LANCL2 (LanC-like protein 2) in Macaca mulatta

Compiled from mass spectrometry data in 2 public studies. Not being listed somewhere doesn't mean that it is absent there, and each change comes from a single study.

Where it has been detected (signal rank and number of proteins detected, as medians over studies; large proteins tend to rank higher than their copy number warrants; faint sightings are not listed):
frontal pole; no. 500 of 6000 (1 study)
hippocampus; no. 500 of 5800 (1 study)
supramarginal gyrus; no. 550 of 6200 (1 study)
superior temporal gyrus; no. 550 of 6000 (1 study)
entorhinal cortex; no. 300 of 1300 (1 study)
hypothalamus; no. 760 of 6100 (1 study)
dorsolateral prefrontal cortex; no. 340 of 1100 (1 study)
primary visual cortex; no. 590 of 1200 (1 study)
pituitary gland; no. 2200 of 7200 (1 study)
adrenal gland; no. 2200 of 7100 (1 study)
thymus; no. 2200 of 6800 (1 study)
liver; no. 1900 of 4900 (1 study)
skin of back; no. 2100 of 5300 (1 study)
ovary; no. 2000 of 4400 (1 study)
uterus; no. 2100 of 4800 (1 study)
thyroid gland; no. 2200 of 5000 (1 study)
pancreas; no. 2200 of 5300 (1 study)
skeletal muscle; no. 1400 of 2000 (1 study)
fallopian tube; no. 2600 of 6400 (1 study)
spleen; no. 2700 of 6400 (1 study)
femoral artery; no. 2000 of 3500 (1 study)
cecum; no. 2800 of 6500 (1 study)
stomach; no. 2900 of 6600 (1 study)
lung; no. 2900 of 6200 (1 study)
facial skin; no. 2200 of 3400 (1 study)
ileocecum; no. 2800 of 5300 (1 study)
carotid artery; no. 2600 of 4500 (1 study)
aortic arch; no. 2900 of 4800 (1 study)
kidney; no. 3700 of 5900 (1 study)
duodenum; no. 3700 of 5900 (1 study)